# Aedes aegypti 5575377 Actin-interacting protein 1

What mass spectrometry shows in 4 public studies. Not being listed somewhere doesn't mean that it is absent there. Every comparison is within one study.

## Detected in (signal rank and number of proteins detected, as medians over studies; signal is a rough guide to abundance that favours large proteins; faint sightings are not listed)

• embryo (Aedes aegypti with Wolbachia pipientis): rank 150 of 1000 (1 study)
• testis (Aedes aegypti with Wolbachia pipientis): rank 240 of 2400 (1 study)
• midgut: rank 300 of 2900 (1 study)
• Aag-2 cells (Aedes aegypti with Chikungunya virus): rank 300 of 1300 (1 study)
• Aag-2 cells: rank 340 of 1400 (1 study)
• larva: rank 420 of 860 (1 study)